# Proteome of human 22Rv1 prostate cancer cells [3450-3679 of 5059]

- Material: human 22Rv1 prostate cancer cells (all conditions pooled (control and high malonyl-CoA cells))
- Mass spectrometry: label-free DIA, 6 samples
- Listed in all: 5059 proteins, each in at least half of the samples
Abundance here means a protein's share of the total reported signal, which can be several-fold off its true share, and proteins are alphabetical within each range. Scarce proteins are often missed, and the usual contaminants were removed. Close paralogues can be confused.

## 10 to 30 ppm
AAR2 (Protein AAR2 homolog); ABCC4 (ATP-binding cassette sub-family C member 4); ABHD11 (sn-1-specific diacylglycerol lipase ABHD11); ABT1 (Activator of basal transcription 1); ADPRS (ADP-ribosylhydrolase ARH3); AFDN (Afadin); ALG6 (Dolichyl pyrophosphate Man9GlcNAc2 alpha-1,3-glucosyltransferase); ARHGAP35 (Rho GTPase-activating protein 35); ARL6IP5 (PRA1 family protein 3); ARMT1 (Damage-control phosphatase ARMT1); ARPC5 (Actin-related protein 2/3 complex subunit 5); ARPP19 (cAMP-regulated phosphoprotein 19); ARRB1 (Beta-arrestin-1); ASCC1 (Activating signal cointegrator 1 complex subunit 1); ATF1/CREB1 (Cyclic AMP-dependent transcription factor ATF-1); ATF7 (Cyclic AMP-dependent transcription factor ATF-7); ATP6AP2 (Renin receptor); ATP6V1D (V-type proton ATPase subunit D); B4GALT4 (Beta-1,4-galactosyltransferase 4); BBS2 (BBSome complex member BBS2); BCKDHB (2-oxoisovalerate dehydrogenase subunit beta, mitochondrial); BCL2L13 (Bcl-2-like protein 13).
BID (BH3-interacting domain death agonist); BORCS6 (BLOC-1-related complex subunit 6); BRCC3 (Lys-63-specific deubiquitinase BRCC36); BRK1 (Protein BRICK1); C8orf33 (UPF0488 protein C8orf33); CAVIN3 (Caveolae-associated protein 3); CBFB (Core-binding factor subunit beta); CBS (Cystathionine beta-synthase); CCDC88A (Girdin); CDIPT (CDP-diacylglycerol--inositol 3-phosphatidyltransferase); CDK2AP1/CDK2AP2 (Cyclin-dependent kinase 2-associated protein 1); CDK5RAP2 (CDK5 regulatory subunit-associated protein 2); CETN2 (Centrin-2); CHAF1B (Chromatin assembly factor 1 subunit B); CHD1L (Chromodomain-helicase-DNA-binding protein 1-like); CHML (Rab proteins geranylgeranyltransferase component A 2); CIRBP (Cold-inducible RNA-binding protein); CIT (Citron Rho-interacting kinase); CIZ1 (Cip1-interacting zinc finger protein); CLTCL1 (Clathrin heavy chain 2); CNOT7 (CCR4-NOT transcription complex subunit 7); COA3 (Cytochrome c oxidase assembly factor 3 homolog, mitochondrial).
COG5 (Conserved oligomeric Golgi complex subunit 5); COL4A2 (Collagen alpha-2(IV) chain); COMMD9 (COMM domain-containing protein 9); COMTD1 (Catechol O-methyltransferase domain-containing protein 1); COQ8A (Atypical kinase COQ8A, mitochondrial); CSK (Tyrosine-protein kinase CSK); CTNNB1 (Catenin beta-1); CTSL (Procathepsin L); DCTN4 (Dynactin subunit 4); DDX49 (Probable ATP-dependent RNA helicase DDX49); DHRS7 (Dehydrogenase/reductase SDR family member 7); DHRS7B (Dehydrogenase/reductase SDR family member 7B); DNAJC19 (Mitochondrial import inner membrane translocase subunit TIM14); DNASE2 (Deoxyribonuclease-2-alpha); DROSHA (Ribonuclease 3); DUSP12 (Dual specificity protein phosphatase 12); DUSP3 (Dual specificity protein phosphatase 3); EARS2 (Nondiscriminating glutamyl-tRNA synthetase EARS2, mitochondrial); ECT2 (Protein ECT2); EEF2K (Eukaryotic elongation factor 2 kinase); EIF1AD (Probable RNA-binding protein EIF1AD); EIF4G3 (Eukaryotic translation initiation factor 4 gamma 3).
EMC10 (ER membrane protein complex subunit 10); EMC4 (ER membrane protein complex subunit 4); ENOPH1 (Enolase-phosphatase E1); ERCC2 (General transcription and DNA repair factor IIH helicase subunit XPD); ERCC3 (General transcription and DNA repair factor IIH helicase/translocase subunit XPB); ERCC6L (DNA excision repair protein ERCC-6-like); ERMP1 (Endoplasmic reticulum metallopeptidase 1); EXD2 (Exonuclease 3'-5' domain-containing protein 2); EXOC8 (Exocyst complex component 8); EXTL2 (Exostosin-like 2); FAM91A1 (Protein FAM91A1); FNBP1 (Formin-binding protein 1); FPGS (Folylpolyglutamate synthase, mitochondrial); FRYL (Protein furry homolog-like); GAN (Gigaxonin); GCFC2 (Intron Large complex component GCFC2); GEMIN2 (Gem-associated protein 2); GINS4 (DNA replication complex GINS protein SLD5); GOLM2 (Protein GOLM2); GOLT1B (Vesicle transport protein GOT1B); GPR107 (Protein GPR107); GSDME (Gasdermin-E).
GUSB (Beta-glucuronidase); HDAC3 (Histone deacetylase 3); HDDC3 (Guanosine-3',5'-bis(diphosphate) 3'-pyrophosphohydrolase MESH1); HSPB8 (Heat shock protein beta-8); HTT (Huntingtin); IKBKG (NF-kappa-B essential modulator); IMPA1 (Inositol monophosphatase 1); INTS9 (Integrator complex subunit 9); IRF2BPL (Probable E3 ubiquitin-protein ligase IRF2BPL); IST1 (IST1 homolog); ITPRIP (Inositol 1,4,5-trisphosphate receptor-interacting protein); ITSN1 (Intersectin-1); JUND (Transcription factor JunD); KIAA2013 (Uncharacterized protein KIAA2013); KIF14 (Kinesin-like protein KIF14); KIF15 (Kinesin-like protein KIF15); KIF1B (Kinesin-like protein KIF1B); LEMD2 (LEM domain-containing protein 2); LENG8 (Leukocyte receptor cluster member 8); LGMN (Legumain); LMAN2L (VIP36-like protein); LOXL2 (Lysyl oxidase homolog 2).
LSM1 (U6 snRNA-associated Sm-like protein LSm1); LSM14B (Protein LSM14 homolog B); MAIP1 (m-AAA protease-interacting protein 1, mitochondrial); MAP4K4 (Mitogen-activated protein kinase kinase kinase kinase 4); MAP7D1 (MAP7 domain-containing protein 1); MED14 (Mediator of RNA polymerase II transcription subunit 14); MICAL3 ([F-actin]-monooxygenase MICAL3); MIDEAS (Mitotic deacetylase-associated SANT domain protein); MIPEP (Mitochondrial intermediate peptidase); MIS12 (Protein MIS12 homolog); MLKL (Mixed lineage kinase domain-like protein); MMUT (Methylmalonyl-CoA mutase, mitochondrial); MPLKIP (M-phase-specific PLK1-interacting protein); MPP7 (MAGUK p55 subfamily member 7); MRPL11 (Large ribosomal subunit protein uL11m); MRPS10 (Small ribosomal subunit protein uS10m); MT-ND1 (NADH-ubiquinone oxidoreductase chain 1); MYLK (Myosin light chain kinase, smooth muscle); MZT2A/MZT2B (Mitotic-spindle organizing protein 2A); NBAS (NBAS subunit of NRZ tethering complex); NCSTN (Nicastrin); NDUFAF7 (Protein arginine methyltransferase NDUFAF7, mitochondrial).
NME4 (Nucleoside diphosphate kinase, mitochondrial); NMRAL1 (NmrA-like family domain-containing protein 1); NOP53 (Ribosome biogenesis protein NOP53); NTHL1 (Endonuclease III-like protein 1); NUDT15 (Nucleotide triphosphate diphosphatase NUDT15); NXT1 (NTF2-related export protein 1); OSBPL11 (Oxysterol-binding protein-related protein 11); PANK4 (4'-phosphopantetheine phosphatase); PATL1 (Protein PAT1 homolog 1); PAXBP1 (PAX3- and PAX7-binding protein 1); PCCB (Propionyl-CoA carboxylase beta chain, mitochondrial); PDE4DIP (Myomegalin); PDRG1 (p53 and DNA damage-regulated protein 1); PEA15 (Astrocytic phosphoprotein PEA-15); PEX11B (Peroxisomal membrane protein 11B); PEX3 (Peroxisomal biogenesis factor 3); PIH1D1 (PIH1 domain-containing protein 1); PIK3C2A (Phosphatidylinositol 4-phosphate 3-kinase C2 domain-containing subunit alpha); PIN4 (Peptidyl-prolyl cis-trans isomerase NIMA-interacting 4); PKP4 (Plakophilin-4); PLEKHA5 (Pleckstrin homology domain-containing family A member 5); PML (Protein PML).
PMS2 (Mismatch repair endonuclease PMS2); POLR2G (DNA-directed RNA polymerase II subunit RPB7); POLR3B (DNA-directed RNA polymerase III subunit RPC2); PPP3R1 (Calcineurin subunit B type 1); PRRC1 (Protein PRRC1); PSPH (Phosphoserine phosphatase); PTPN2 (Tyrosine-protein phosphatase non-receptor type 2); QSER1 (Glutamine and serine-rich protein 1); QTRT2 (Queuine tRNA-ribosyltransferase accessory subunit 2); RAB13 (Ras-related protein Rab-13); RAB34 (Ras-related protein Rab-34); RALGAPA1 (Ral GTPase-activating protein subunit alpha-1); RBBP5 (Retinoblastoma-binding protein 5); RFX5 (DNA-binding protein RFX5); RHOF (Rho-related GTP-binding protein RhoF); RIPOR1 (Rho family-interacting cell polarization regulator 1); RSBN1 (Lysine-specific demethylase 9); SCYL2 (SCY1-like protein 2); SDCBP (Syntenin-1); SENP1 (Sentrin-specific protease 1); SGSH (N-sulphoglucosamine sulphohydrolase); SIL1 (Nucleotide exchange factor SIL1).
SLC27A3 (Long-chain fatty acid transport protein 3); SLC35F6 (Solute carrier family 35 member F6); SLC38A1 (Sodium-coupled neutral amino acid symporter 1); SMC6 (Structural maintenance of chromosomes protein 6); SMG1 (Serine/threonine-protein kinase SMG1); SMOC1 (SPARC-related modular calcium-binding protein 1); SNAP29 (Synaptosomal-associated protein 29); SNCG (Gamma-synuclein); SNX4 (Sorting nexin-4); SPG7 (Mitochondrial inner membrane m-AAA protease component paraplegin); STAMBP (STAM-binding protein); STAT5A (Signal transducer and activator of transcription 5A); STAT6 (Signal transducer and activator of transcription 6); STAU2 (Double-stranded RNA-binding protein Staufen homolog 2); STK39 (STE20/SPS1-related proline-alanine-rich protein kinase); SUMO3 (Small ubiquitin-related modifier 3); TAF4 (Transcription initiation factor TFIID subunit 4); TAOK3 (Serine/threonine-protein kinase TAO3); TCEA3 (Transcription elongation factor A protein 3); TCF20 (Transcription factor 20); TDRD3 (Tudor domain-containing protein 3); TIGAR (Fructose-2,6-bisphosphatase TIGAR).
TIMM10 (Mitochondrial import inner membrane translocase subunit Tim10); TLE1/TLE4 (Transducin-like enhancer protein 1); TMED5 (Transmembrane emp24 domain-containing protein 5); TMEM14C (Transmembrane protein 14C); TMEM30A (Cell cycle control protein 50A); TMEM87A (Transmembrane protein 87A); TNS1 (Tensin-1); TPRKB (EKC/KEOPS complex subunit TPRKB); TRAFD1 (TRAF-type zinc finger domain-containing protein 1); TRAPPC3 (Trafficking protein particle complex subunit 3); TRIM3 (Tripartite motif-containing protein 3); TRIM47 (E3 ubiquitin-protein ligase TRIM47); TRIM65 (E3 ubiquitin-protein ligase TRIM65); TSC22D1 (TSC22 domain family protein 1); TSEN15 (tRNA-splicing endonuclease subunit Sen15); TUBB2A (Tubulin beta-2A chain); TUT1 (Speckle targeted PIP5K1A-regulated poly(A) polymerase); UACA (Uveal autoantigen with coiled-coil domains and ankyrin repeats); UBE2E2/UBE2E3 (Ubiquitin-conjugating enzyme E2 E2); UBL7 (Ubiquitin-like protein 7); USP19 (Ubiquitin carboxyl-terminal hydrolase 19); USP48 (Ubiquitin carboxyl-terminal hydrolase 48).
VAMP7 (Vesicle-associated membrane protein 7); VPS26B (Vacuolar protein sorting-associated protein 26B); VPS33A (Vacuolar protein sorting-associated protein 33A); WASL (Actin nucleation-promoting factor WASL); YES1 (Tyrosine-protein kinase Yes); YIF1A (Protein YIF1A); YIPF5 (Protein YIPF5); ZDHHC5 (Palmitoyltransferase ZDHHC5); ZNF385A (Zinc finger protein 385A); ZNF808/ZNF722/ZNF679/… (Zinc finger protein 808).